Title: TG O-16:0_16:1_18:1

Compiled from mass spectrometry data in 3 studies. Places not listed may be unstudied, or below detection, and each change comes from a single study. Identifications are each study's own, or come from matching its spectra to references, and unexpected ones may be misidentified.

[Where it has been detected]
• bone (Homo sapiens); 1 study
• ear skin (Mus musculus); 1 study
• pancreatic tumor cancer cells (Mus musculus); 1 study